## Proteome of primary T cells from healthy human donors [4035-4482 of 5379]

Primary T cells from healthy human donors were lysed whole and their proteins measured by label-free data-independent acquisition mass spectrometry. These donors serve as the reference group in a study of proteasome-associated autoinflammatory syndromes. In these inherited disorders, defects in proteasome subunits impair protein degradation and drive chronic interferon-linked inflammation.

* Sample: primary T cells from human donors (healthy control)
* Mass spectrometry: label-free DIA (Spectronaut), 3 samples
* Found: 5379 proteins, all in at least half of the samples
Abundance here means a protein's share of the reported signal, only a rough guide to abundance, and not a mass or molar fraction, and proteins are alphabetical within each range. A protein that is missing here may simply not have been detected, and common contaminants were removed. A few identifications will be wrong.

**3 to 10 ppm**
gene name,accession,protein
AAAS,Q9NRG9,Aladin
ABCB7,O75027,"Iron-sulfur clusters transporter ABCB7, mitochondrial"
ACO1,P21399,Cytoplasmic aconitate hydratase
ACOX3,O15254,Peroxisomal acyl-coenzyme A oxidase 3
ACSF2,Q96CM8,"Medium-chain acyl-CoA ligase ACSF2, mitochondrial"
ACSF3,Q4G176,"Malonate--CoA ligase ACSF3, mitochondrial"
ADAM19,Q9H013,Disintegrin and metalloproteinase domain-containing protein 19
ADAM8,P78325,Disintegrin and metalloproteinase domain-containing protein 8
ADARB1,P78563,Double-stranded RNA-specific editase 1
ADPGK,Q9BRR6,ADP-dependent glucokinase
ALAD,P13716,Delta-aminolevulinic acid dehydratase
AMPD3,Q01432,AMP deaminase 3
ANAPC16,Q96DE5,Anaphase-promoting complex subunit 16
ANAPC4,Q9UJX5,Anaphase-promoting complex subunit 4
ANKHD1,Q8IWZ3,Ankyrin repeat and KH domain-containing protein 1
ANTXR2,P58335,Anthrax toxin receptor 2
AP3M1,Q9Y2T2,AP-3 complex subunit mu-1
APIP,Q96GX9,Methylthioribulose-1-phosphate dehydratase
APOBEC3D,Q96AK3,DNA dC->dU-editing enzyme APOBEC-3D
APTX,Q7Z2E3,Aprataxin
ARFIP2,P53365,Arfaptin-2
ARHGAP10,A1A4S6,Rho GTPase-activating protein 10
ARID1B,Q8NFD5,AT-rich interactive domain-containing protein 1B
ARID3A,Q99856,AT-rich interactive domain-containing protein 3A
ARL2BP,Q9Y2Y0,ADP-ribosylation factor-like protein 2-binding protein
ARMC10,Q8N2F6,Armadillo repeat-containing protein 10
ARMC6,Q6NXE6,Armadillo repeat-containing protein 6
ARNT,P27540,Aryl hydrocarbon receptor nuclear translocator
ASPSCR1,Q9BZE9,Tether containing UBX domain for GLUT4
ATAD1,Q8NBU5,Outer mitochondrial transmembrane helix translocase
ATL2,Q8NHH9,Atlastin-2
ATP6AP2,O75787,Renin receptor
ATR,Q13535,Serine/threonine-protein kinase ATR
ATXN2,Q99700,Ataxin-2
ATXN3,P54252,Ataxin-3
AUP1,Q9Y679,Lipid droplet-regulating VLDL assembly factor AUP1
AVEN,Q9NQS1,Cell death regulator Aven
B3GAT3,O94766,Galactosylgalactosylxylosylprotein 3-beta-glucuronosyltransferase 3
BAD,Q92934,Bcl2-associated agonist of cell death
BAG3,O95817,BAG family molecular chaperone regulator 3
BAZ1A,Q9NRL2,Bromodomain adjacent to zinc finger domain protein 1A
BLOC1S1,P78537,Biogenesis of lysosome-related organelles complex 1 subunit 1
BLOC1S4,Q9NUP1,Biogenesis of lysosome-related organelles complex 1 subunit 4
BPHL,Q86WA6,Serine hydrolase BPHL
BRD7,Q9NPI1,Bromodomain-containing protein 7
BRD8,Q9H0E9,Bromodomain-containing protein 8
BTN3A3,O00478,Butyrophilin subfamily 3 member A3
C11orf54,Q9H0W9,Ester hydrolase C11orf54
C15orf40,Q8WUR7,UPF0235 protein C15orf40
C19orf25,Q9UFG5,UPF0449 protein C19orf25
C19orf47,Q8N9M1,Uncharacterized protein C19orf47
C1orf52,Q8N6N3,UPF0690 protein C1orf52
C4BPA,P04003,C4b-binding protein alpha chain
CARD16,Q5EG05,Caspase recruitment domain-containing protein 16
CARNMT1,Q8N4J0,Carnosine N-methyltransferase
CC2D1B,Q5T0F9,Coiled-coil and C2 domain-containing protein 1B
CCDC134,Q9H6E4,Coiled-coil domain-containing protein 134
CD101,Q93033,Immunoglobulin superfamily member 2
CD109,Q6YHK3,CD109 antigen
CD200R1,Q8TD46,Cell surface glycoprotein CD200 receptor 1
CD300A,Q9UGN4,CMRF35-like molecule 8
CD33,P20138,Myeloid cell surface antigen CD33
CD96,P40200,T-cell surface protein tactile
CDC23,Q9UJX2,Cell division cycle protein 23 homolog
CDCA5,Q96FF9,Sororin
CDYL,Q9Y232,Chromodomain Y-like protein
CENPH,Q9H3R5,Centromere protein H
CEP43,O95684,Centrosomal protein 43
CETN2,P41208,Centrin-2
CHAC2,Q8WUX2,Glutathione-specific gamma-glutamylcyclotransferase 2
CHAF1A,Q13111,Chromatin assembly factor 1 subunit A
CHD8,Q9HCK8,Chromodomain-helicase-DNA-binding protein 8
CHEK2,O96017,Serine/threonine-protein kinase Chk2
CHMP5,Q9NZZ3,Charged multivesicular body protein 5
CIAO2B,Q9Y3D0,Cytosolic iron-sulfur assembly component 2B
CIT,O14578,Citron Rho-interacting kinase
CNOT9,Q92600,CCR4-NOT transcription complex subunit 9
COASY,Q13057,Bifunctional coenzyme A synthase
COG1,Q8WTW3,Conserved oligomeric Golgi complex subunit 1
COG7,P83436,Conserved oligomeric Golgi complex subunit 7
COG8,Q96MW5,Conserved oligomeric Golgi complex subunit 8
COMMD5,Q9GZQ3,COMM domain-containing protein 5
COMMD7,Q86VX2,COMM domain-containing protein 7
COMMD8,Q9NX08,COMM domain-containing protein 8
COMMD9,Q9P000,COMM domain-containing protein 9
COQ5,Q5HYK3,"2-methoxy-6-polyprenyl-1,4-benzoquinol methylase, mitochondrial"
COQ7,Q99807,"NADPH-dependent 3-demethoxyubiquinone 3-hydroxylase, mitochondrial"
COQ8B,Q96D53,"Atypical kinase COQ8B, mitochondrial"
CPB2,Q96IY4,Carboxypeptidase B2
CPD,O75976,Carboxypeptidase D
CRTC3,Q6UUV7,CREB-regulated transcription coactivator 3
CSNK1G2/CSNK1G3,P78368,Casein kinase I isoform gamma-2
CTU1,Q7Z7A3,Cytoplasmic tRNA 2-thiolation protein 1
CYP20A1,Q6UW02,Cytochrome P450 20A1
DBR1,Q9UK59,Lariat debranching enzyme
DCUN1D5,Q9BTE7,DCN1-like protein 5
DDHD1,Q8NEL9,Phospholipase DDHD1
DDX60,Q8IY21,Probable ATP-dependent RNA helicase DDX60
DFFA,O00273,DNA fragmentation factor subunit alpha
DHX29,Q7Z478,ATP-dependent RNA helicase DHX29
DHX33,Q9H6R0,ATP-dependent RNA helicase DHX33
DIS3L2,Q8IYB7,DIS3-like exonuclease 2
DNAJC5,Q9H3Z4,DnaJ homolog subfamily C member 5
DNM3,Q9UQ16,Dynamin-3
DSCC1,Q9BVC3,Sister chromatid cohesion protein DCC1
DYRK1A,Q13627,Dual specificity tyrosine-phosphorylation-regulated kinase 1A
ECI2,O75521,Enoyl-CoA delta isomerase 2
EEF1A2,Q05639,Elongation factor 1-alpha 2
EEF1AKMT2,Q5JPI9,EEF1A lysine methyltransferase 2
EHBP1L1,Q8N3D4,EH domain-binding protein 1-like protein 1
EIF1AD,Q8N9N8,Probable RNA-binding protein EIF1AD
ELMOD2,Q8IZ81,ELMO domain-containing protein 2
ELP4,Q96EB1,Elongator complex protein 4
ENDOD1,O94919,Endonuclease domain-containing 1 protein
ENOSF1,Q7L5Y1,Mitochondrial enolase superfamily member 1
ERCC2,P18074,General transcription and DNA repair factor IIH helicase subunit XPD
ERCC5,P28715,DNA excision repair protein ERCC-5
ERCC6L,Q2NKX8,DNA excision repair protein ERCC-6-like
ERGIC1,Q969X5,Endoplasmic reticulum-Golgi intermediate compartment protein 1
ERLEC1,Q96DZ1,Endoplasmic reticulum lectin 1
ESF1,Q9H501,ESF1 homolog
ETNK1,Q9HBU6,Ethanolamine kinase 1
EXOG,Q9Y2C4,"Nuclease EXOG, mitochondrial"
EXOSC1,Q9Y3B2,Exosome complex component CSL4
EZH2,Q15910,Histone-lysine N-methyltransferase EZH2
F11R,Q9Y624,Junctional adhesion molecule A
F8A1,P23610,40-kDa huntingtin-associated protein
FAHD1,Q6P587,"Oxaloacetate tautomerase FAHD1, mitochondrial"
FAM76B,Q5HYJ3,Protein FAM76B
FARS2,O95363,"Phenylalanine--tRNA ligase, mitochondrial"
FBXO7,Q9Y3I1,F-box only protein 7
FDX1,P10109,"Adrenodoxin, mitochondrial"
FLAD1,Q8NFF5,FAD synthase
FN1,P02751,Fibronectin
FUCA1,P04066,Tissue alpha-L-fucosidase
FURIN,P09958,Furin
FYTTD1,Q96QD9,UAP56-interacting factor
GBA1,P04062,Lysosomal acid glucosylceramidase
GCC1,Q96CN9,GRIP and coiled-coil domain-containing protein 1
GCFC2,P16383,Intron Large complex component GCFC2
GCSH,P23434,"Glycine cleavage system H protein, mitochondrial"
GDE1,Q9NZC3,Glycerophosphodiester phosphodiesterase 1
GEMIN2,O14893,Gem-associated protein 2
GIMAP6,Q6P9H5,GTPase IMAP family member 6
GINS2,Q9Y248,DNA replication complex GINS protein PSF2
GIPC1,O14908,PDZ domain-containing protein GIPC1
GLE1,Q53GS7,mRNA export factor GLE1
GOLGA8O/GOLGA8N/GOLGA8R,A6NCC3,Golgin subfamily A member 8O
GOLM2,Q6P4E1,Protein GOLM2
GON7,Q9BXV9,EKC/KEOPS complex subunit GON7
GOPC,Q9HD26,Golgi-associated PDZ and coiled-coil motif-containing protein
GTF2E1,P29083,General transcription factor IIE subunit 1
GTF2H3,Q13889,General transcription factor IIH subunit 3
HAUS2,Q9NVX0,HAUS augmin-like complex subunit 2
HAUS5,O94927,HAUS augmin-like complex subunit 5
HAUS6,Q7Z4H7,HAUS augmin-like complex subunit 6
HDAC3,O15379,Histone deacetylase 3
HEBP1,Q9NRV9,Heme-binding protein 1
HIP1R,O75146,Huntingtin-interacting protein 1-related protein
HMOX1,P09601,Heme oxygenase 1
HSF1,Q00613,Heat shock factor protein 1
HUS1,O60921,Checkpoint protein HUS1
HYPK,Q9NX55,Huntingtin-interacting protein K
ICOS,Q9Y6W8,Inducible T-cell costimulator
IFIH1,Q9BYX4,Interferon-induced helicase C domain-containing protein 1
IFIT3,O14879,Interferon-induced protein with tetratricopeptide repeats 3
IGHE,P01854,Immunoglobulin heavy constant epsilon
IL17RA,Q96F46,Interleukin-17 receptor A
IL17RB,Q9NRM6,Interleukin-17 receptor B
INPP1,P49441,Inositol polyphosphate 1-phosphatase
INPP5B,P32019,"Type II inositol 1,4,5-trisphosphate 5-phosphatase"
INTS7,Q9NVH2,Integrator complex subunit 7
INTS9,Q9NV88,Integrator complex subunit 9
IPO11,Q9UI26,Importin-11
IPO8,O15397,Importin-8
IRF2BP2,Q7Z5L9,Interferon regulatory factor 2-binding protein 2
ITGB1BP1,O14713,Integrin beta-1-binding protein 1
ITPK1,Q13572,Inositol-tetrakisphosphate 1-kinase
ITPR1,Q14643,"Inositol 1,4,5-trisphosphate-gated calcium channel ITPR1"
ITPR3,Q14573,"Inositol 1,4,5-trisphosphate-gated calcium channel ITPR3"
ITPRIP,Q8IWB1,"Inositol 1,4,5-trisphosphate receptor-interacting protein"
JMJD6,Q6NYC1,Bifunctional arginine demethylase and lysyl-hydroxylase JMJD6
JUND,P17535,Transcription factor JunD
KANSL1,Q7Z3B3,KAT8 regulatory NSL complex subunit 1
KAT6A,Q92794,Histone acetyltransferase KAT6A
KATNB1,Q9BVA0,Katanin p80 WD40 repeat-containing subunit B1
KCNA3,P22001,Potassium voltage-gated channel subfamily A member 3
KIAA1191,Q96A73,Putative monooxygenase p33MONOX
KIAA2013,Q8IYS2,Uncharacterized protein KIAA2013
KIF13B,Q9NQT8,Kinesin-like protein KIF13B
KIF1B,O60333,Kinesin-like protein KIF1B
KIF1C,O43896,Kinesin-like protein KIF1C
KIF3B,O15066,Kinesin-like protein KIF3B
KIFBP,Q96EK5,KIF-binding protein
KMT2A,Q03164,Histone-lysine N-methyltransferase 2A
LACTB2,Q53H82,Endoribonuclease LACTB2
LIN9,Q5TKA1,Protein lin-9 homolog
LRCH3,Q96II8,DISP complex protein LRCH3
MAK16,Q9BXY0,Protein MAK16 homolog
MAP3K2,Q9Y2U5,Mitogen-activated protein kinase kinase kinase 2
MAP3K4,Q9Y6R4,Mitogen-activated protein kinase kinase kinase 4
MAP4K2,Q12851,Mitogen-activated protein kinase kinase kinase kinase 2
MAP7D3,Q8IWC1,MAP7 domain-containing protein 3
MAPK8,P45983,Mitogen-activated protein kinase 8
MAPKAPK2,P49137,MAP kinase-activated protein kinase 2
MAST4,O15021,Microtubule-associated serine/threonine-protein kinase 4
MBD3,O95983,Methyl-CpG-binding domain protein 3
MCM3AP,O60318,Germinal-center associated nuclear protein
MCRIP1,C9JLW8,Mapk-regulated corepressor-interacting protein 1
MEAK7,Q6P9B6,MTOR-associated protein MEAK7
MED14,O60244,Mediator of RNA polymerase II transcription subunit 14
MED15,Q96RN5,Mediator of RNA polymerase II transcription subunit 15
MED6,O75586,Mediator of RNA polymerase II transcription subunit 6
MEF2D,Q14814,Myocyte-specific enhancer factor 2D
METTL1,Q9UBP6,tRNA (guanine-N(7)-)-methyltransferase
METTL16,Q86W50,RNA N(6)-adenosine-methyltransferase METTL16
METTL2B,Q6P1Q9,tRNA N(3)-cytidine methyltransferase METTL2B
MIDEAS,Q6PJG2,Mitotic deacetylase-associated SANT domain protein
MKRN2,Q9H000,E3 ubiquitin-protein ligase makorin-2
MLYCD,O95822,"Malonyl-CoA decarboxylase, mitochondrial"
MMAA,Q8IVH4,"Methylmalonic aciduria type A protein, mitochondrial"
MMAB,Q96EY8,Corrinoid adenosyltransferase MMAB
MORC2,Q9Y6X9,ATPase MORC2
MOV10,Q9HCE1,Helicase MOV-10
MPC2,O95563,Mitochondrial pyruvate carrier 2
MPHOSPH6,Q99547,M-phase phosphoprotein 6
MPP1,Q00013,55 kDa erythrocyte membrane protein
MRM1,Q6IN84,"rRNA methyltransferase 1, mitochondrial"
MRM3,Q9HC36,"rRNA methyltransferase 3, mitochondrial"
MRPL14,Q6P1L8,Large ribosomal subunit protein uL14m
MRPS12,O15235,Small ribosomal subunit protein uS12m
MRPS25,P82663,Small ribosomal subunit protein mS25
MRRF,Q96E11,"Ribosome-recycling factor, mitochondrial"
MSRA,Q9UJ68,Mitochondrial peptide methionine sulfoxide reductase
MTFR1L,Q9H019,Mitochondrial fission regulator 1-like
MTHFR,P42898,Methylenetetrahydrofolate reductase (NADPH)
MTMR14,Q8NCE2,"Phosphatidylinositol-3,5-bisphosphate 3-phosphatase MTMR14"
MTMR6,Q9Y217,"Phosphatidylinositol-3,5-bisphosphate 3-phosphatase MTMR6"
MTR,Q99707,Methionine synthase
MYEF2,Q9P2K5,Myelin expression factor 2
NADK,O95544,NAD kinase
NADK2,Q4G0N4,"NAD kinase 2, mitochondrial"
NCK2,O43639,Cytoplasmic protein NCK2
NDUFA6,P56556,NADH dehydrogenase [ubiquinone] 1 alpha subcomplex subunit 6
NEPRO,Q6NW34,Nucleolus and neural progenitor protein
NFATC3,Q12968,"Nuclear factor of activated T-cells, cytoplasmic 3"
NIF3L1,Q9GZT8,NIF3-like protein 1
NKTR,P30414,NK-tumor recognition protein
NMNAT1,Q9HAN9,Nicotinamide/nicotinic acid mononucleotide adenylyltransferase 1
NMRAL1,Q9HBL8,NmrA-like family domain-containing protein 1
NMRK1,Q9NWW6,Nicotinamide riboside kinase 1
NOL7,Q9UMY1,U3 small nucleolar RNA-associated protein NOL7
NOL8,Q76FK4,Nucleolar protein 8
NOL9,Q5SY16,Polynucleotide 5'-hydroxyl-kinase NOL9
NOM1,Q5C9Z4,Nucleolar MIF4G domain-containing protein 1
NOP53,Q9NZM5,Ribosome biogenesis protein NOP53
NR2C2,P49116,Nuclear receptor subfamily 2 group C member 2
NR2C2AP,Q86WQ0,Nuclear receptor 2C2-associated protein
NRM,Q8IXM6,Nurim
NSA2,O95478,Ribosome biogenesis protein NSA2 homolog
NSD2,O96028,Histone-lysine N-methyltransferase NSD2
NT5DC2,Q9H857,5'-nucleotidase domain-containing protein 2
NUDT18,Q6ZVK8,8-oxo-dGDP phosphatase NUDT18
PAIP2,Q9BPZ3,Polyadenylate-binding protein-interacting protein 2
PARG,Q86W56,Poly(ADP-ribose) glycohydrolase
PCID2,Q5JVF3,PCI domain-containing protein 2
PCTP,Q9UKL6,Phosphatidylcholine transfer protein
PDE4A,P27815,"3',5'-cyclic-AMP phosphodiesterase 4A"
PEX16,Q9Y5Y5,Peroxisomal membrane protein PEX16
PHACTR2,O75167,Phosphatase and actin regulator 2
PHACTR4,Q8IZ21,Phosphatase and actin regulator 4
PHF14,O94880,PHD finger protein 14
PHF2,O75151,Lysine-specific demethylase PHF2
PHF6,Q8IWS0,PHD finger protein 6
PI4K2B,Q8TCG2,Phosphatidylinositol 4-kinase type 2-beta
PIGO,Q8TEQ8,"GPI ethanolamine phosphate transferase 3, catalytic subunit"
PIK3R4,Q99570,Phosphoinositide 3-kinase regulatory subunit 4
PINX1,Q96BK5,PIN2/TERF1-interacting telomerase inhibitor 1
PIP4P1,Q86T03,"Type 1 phosphatidylinositol 4,5-bisphosphate 4-phosphatase"
PITPNM1,O00562,Membrane-associated phosphatidylinositol transfer protein 1
PKLR,P30613,Pyruvate kinase PKLR
PKN2,Q16513,Serine/threonine-protein kinase N2
PLCG2,P16885,"1-phosphatidylinositol 4,5-bisphosphate phosphodiesterase gamma-2"
PLEKHA5,Q9HAU0,Pleckstrin homology domain-containing family A member 5
PLEKHO1,Q53GL0,Pleckstrin homology domain-containing family O member 1
PLOD3,O60568,Multifunctional procollagen lysine hydroxylase and glycosyltransferase LH3
PNISR,Q8TF01,Arginine/serine-rich protein PNISR
POLG,P54098,DNA polymerase subunit gamma-1
POLR2J/POLR2J2/POLR2J3,P52435,DNA-directed RNA polymerase II subunit RPB11-a
POLR3B,Q9NW08,DNA-directed RNA polymerase III subunit RPC2
POP4,O95707,Ribonuclease P protein subunit p29
PPFIA1,Q13136,Liprin-alpha-1
PPOX,P50336,Protoporphyrinogen oxidase
PPP1R14B,Q96C90,Protein phosphatase 1 regulatory subunit 14B
PPP2R2D,Q66LE6,Serine/threonine-protein phosphatase 2A 55 kDa regulatory subunit B delta isoform
PRPF18,Q99633,Pre-mRNA-splicing factor 18
PRPF39,Q86UA1,Pre-mRNA-processing factor 39
PTGDR2,Q9Y5Y4,Prostaglandin D2 receptor 2
PTPMT1,Q8WUK0,Phosphatidylglycerophosphatase and protein-tyrosine phosphatase 1
PTPN4,P29074,Tyrosine-protein phosphatase non-receptor type 4
PXK,Q7Z7A4,PX domain-containing protein kinase-like protein
PYGO2,Q9BRQ0,Pygopus homolog 2
RABGEF1,Q9UJ41,Rab5 GDP/GTP exchange factor
RALGAPB,Q86X10,Ral GTPase-activating protein subunit beta
RAPGEF1,Q13905,Rap guanine nucleotide exchange factor 1
RAPGEF6,Q8TEU7,Rap guanine nucleotide exchange factor 6
RBIS,Q8N0T1,Ribosomal biogenesis factor
RBL2,Q08999,Retinoblastoma-like protein 2
RBM15B,Q8NDT2,Putative RNA-binding protein 15B
RBM19,Q9Y4C8,Probable RNA-binding protein 19
RBM38,Q9H0Z9,RNA-binding protein 38
RBM42,Q9BTD8,RNA-binding protein 42
RBMXL1,Q96E39,"RNA binding motif protein, X-linked-like-1"
RDH10,Q8IZV5,Retinol dehydrogenase 10
RFX1,P22670,MHC class II regulatory factor RFX1
RGS14,O43566,Regulator of G-protein signaling 14
RGS19,P49795,Regulator of G-protein signaling 19
RICTOR,Q6R327,Rapamycin-insensitive companion of mTOR
RIMOC1,A6NDU8,RAB7A-interacting MON1-CCZ1 complex subunit 1
RIN3,Q8TB24,Ras and Rab interactor 3
RIOX2,Q8IUF8,Ribosomal oxygenase 2
RMC1,Q96DM3,Regulator of MON1-CCZ1 complex
RNF13,O43567,E3 ubiquitin-protein ligase RNF13
RNGTT,O60942,mRNA-capping enzyme
RPP30,P78346,Ribonuclease P protein subunit p30
RPS6KB2,Q9UBS0,Ribosomal protein S6 kinase beta-2
RRN3,Q9NYV6,RNA polymerase I-specific transcription initiation factor RRN3
RRP15,Q9Y3B9,RRP15-like protein
RSBN1,Q5VWQ0,Lysine-specific demethylase 9
RSRC1,Q96IZ7,Serine/Arginine-related protein 53
SCARB2,Q14108,Lysosome membrane protein 2
SCD,O00767,Stearoyl-CoA desaturase
SCFD2,Q8WU76,Sec1 family domain-containing protein 2
SCO2,O43819,"Protein SCO2 homolog, mitochondrial"
SDF4,Q9BRK5,45 kDa calcium-binding protein
SEC14L1,Q92503,SEC14-like protein 1
SELENOS,Q9BQE4,Selenoprotein S
SEPHS2,Q99611,"Selenide, water dikinase 2"
SERPINA3,P01011,Alpha-1-antichymotrypsin
SF3B4,Q15427,Splicing factor 3B subunit 4
SGSH,P51688,N-sulphoglucosamine sulphohydrolase
SHOC2,Q9UQ13,Leucine-rich repeat protein SHOC-2
SIPA1L1,O43166,Signal-induced proliferation-associated 1-like protein 1
SIRT1,Q96EB6,NAD-dependent protein deacetylase sirtuin-1
SIRT5,Q9NXA8,"NAD-dependent protein deacylase sirtuin-5, mitochondrial"
SKA3,Q8IX90,Spindle and kinetochore-associated protein 3
SLBP,Q14493,Histone RNA hairpin-binding protein
SLC25A4,P12235,ADP/ATP translocase 1
SLC35F6,Q8N357,Solute carrier family 35 member F6
SLC38A1,Q9H2H9,Sodium-coupled neutral amino acid symporter 1
SLX9,Q9NSI2,Ribosome biogenesis protein SLX9 homolog
SMARCAL1,Q9NZC9,SWI/SNF-related matrix-associated actin-dependent regulator of chromatin subfamily A-like protein 1
SMG1,Q96Q15,Serine/threonine-protein kinase SMG1
SMG7,Q92540,Nonsense-mediated mRNA decay factor SMG7
SMN1,Q16637,Survival motor neuron protein
SOAT1,P35610,Sterol O-acyltransferase 1
SP4,Q02446,Transcription factor Sp4
SPATA13,Q96N96,Spermatogenesis-associated protein 13
SPC25,Q9HBM1,Kinetochore protein Spc25
SPEN,Q96T58,Msx2-interacting protein
SPG21,Q9NZD8,Maspardin
SRBD1,Q8N5C6,S1 RNA-binding domain-containing protein 1
SREK1,Q8WXA9,Splicing regulatory glutamine/lysine-rich protein 1
SRGN,P10124,Serglycin
SSBP3,Q9BWW4,Single-stranded DNA-binding protein 3
STAMBPL1,Q96FJ0,AMSH-like protease
STRADA,Q7RTN6,STE20-related kinase adapter protein alpha
STX11,O75558,Syntaxin-11
STX6,O43752,Syntaxin-6
SUDS3,Q9H7L9,Sin3 histone deacetylase corepressor complex component SDS3
SVIL,O95425,Supervillin
SYNJ1,O43426,Synaptojanin-1
SYNJ2,O15056,Synaptojanin-2
TAF10,Q12962,Transcription initiation factor TFIID subunit 10
TAF12,Q16514,Transcription initiation factor TFIID subunit 12
TAF6L,Q9Y6J9,TAF6-like RNA polymerase II p300/CBP-associated factor-associated factor 65 kDa subunit 6L
TAF7,Q15545,Transcription initiation factor TFIID subunit 7
TAF9/TAF9B,Q16594,Transcription initiation factor TFIID subunit 9
TAOK2,Q9UL54,Serine/threonine-protein kinase TAO2
TARBP2,Q15633,RISC-loading complex subunit TARBP2
TBC1D22A,Q8WUA7,TBC1 domain family member 22A
TBP,P20226,TATA-box-binding protein
TCF25,Q9BQ70,Ribosome quality control complex subunit TCF25
TDP2,O95551,Tyrosyl-DNA phosphodiesterase 2
TESC,Q96BS2,Calcineurin B homologous protein 3
THAP11,Q96EK4,THAP domain-containing protein 11
THOC7,Q6I9Y2,THO complex subunit 7
TIMM17B,O60830,Mitochondrial import inner membrane translocase subunit Tim17-B
TMC6,Q7Z403,Transmembrane channel-like protein 6
TMEM179B,Q7Z7N9,Transmembrane protein 179B
TMEM209,Q96SK2,Transmembrane protein 209
TMF1,P82094,TATA element modulatory factor
TNFSF10,P50591,Tumor necrosis factor ligand superfamily member 10
TOR2A,Q5JU69,Torsin-2A
TOR4A,Q9NXH8,Torsin-4A
TPRKB,Q9Y3C4,EKC/KEOPS complex subunit TPRKB
TRAPPC12,Q8WVT3,Trafficking protein particle complex subunit 12
TRIM33,Q9UPN9,E3 ubiquitin-protein ligase TRIM33
TRMT1,Q9NXH9,tRNA (guanine(26)-N(2))-dimethyltransferase
TRNAU1AP,Q9NX07,tRNA selenocysteine 1-associated protein 1
TTC38,Q5R3I4,Tetratricopeptide repeat protein 38
TTC5,Q8N0Z6,Tetratricopeptide repeat protein 5
TTC7A,Q9ULT0,Tetratricopeptide repeat protein 7A
TTI1,O43156,TELO2-interacting protein 1 homolog
TUBA1C,Q9BQE3,Tubulin alpha-1C chain
TXLNG,Q9NUQ3,Gamma-taxilin
TXNDC15,Q96J42,Thioredoxin domain-containing protein 15
TXNDC9,O14530,Thioredoxin domain-containing protein 9
UAP1,Q16222,UDP-N-acetylhexosamine pyrophosphorylase
UBE2E1,P51965,Ubiquitin-conjugating enzyme E2 E1
UBL5,Q9BZL1,Ubiquitin-like protein 5
UBR1,Q8IWV7,E3 ubiquitin-protein ligase UBR1
UBR2,Q8IWV8,E3 ubiquitin-protein ligase UBR2
UNC119B,A6NIH7,Protein unc-119 homolog B
UNG,P13051,Uracil-DNA glycosylase
UQCRH,P07919,"Cytochrome b-c1 complex subunit 6, mitochondrial"
URI1,O94763,Unconventional prefoldin RPB5 interactor 1
USE1,Q9NZ43,Vesicle transport protein USE1
USF2,Q15853,Upstream stimulatory factor 2
USP19,O94966,Ubiquitin carboxyl-terminal hydrolase 19
USP22,Q9UPT9,Ubiquitin carboxyl-terminal hydrolase 22
UTP11,Q9Y3A2,Probable U3 small nucleolar RNA-associated protein 11
VIPAS39,Q9H9C1,Spermatogenesis-defective protein 39 homolog
VMA12,Q8N511,Vacuolar ATPase assembly protein VMA12
VMP1,Q96GC9,Vacuole membrane protein 1
VPS13A,Q96RL7,Intermembrane lipid transfer protein VPS13A
VPS51,Q9UID3,Vacuolar protein sorting-associated protein 51 homolog
VPS8,Q8N3P4,Vacuolar protein sorting-associated protein 8 homolog
WARS2,Q9UGM6,"Tryptophan--tRNA ligase, mitochondrial"
WDR13,Q9H1Z4,WD repeat-containing protein 13
WIPI1,Q5MNZ9,WD repeat domain phosphoinositide-interacting protein 1
YIPF3,Q9GZM5,Protein YIPF3
YJU2,Q9BW85,Splicing factor YJU2
ZDHHC5,Q9C0B5,Palmitoyltransferase ZDHHC5
ZFAND6,Q6FIF0,AN1-type zinc finger protein 6
ZFP91,Q96JP5,E3 ubiquitin-protein ligase ZFP91
ZGPAT,Q8N5A5,Zinc finger CCCH-type with G patch domain-containing protein
ZHX2,Q9Y6X8,Zinc fingers and homeoboxes protein 2
ZKSCAN1,P17029,Zinc finger protein with KRAB and SCAN domains 1
ZMYM3,Q14202,Zinc finger MYM-type protein 3
ZNF22,P17026,Zinc finger protein 22
ZNF24,P17028,Zinc finger protein 24
ZNF384,Q8TF68,Zinc finger protein 384
ZNF512B,Q96KM6,Zinc finger protein 512B
ZNF592,Q92610,Zinc finger protein 592
ZNF593,O00488,Zinc finger protein 593
ZWILCH,Q9H900,Protein zwilch homolog
ZWINT,O95229,Outer kinetochore KNL1 complex subunit ZWINT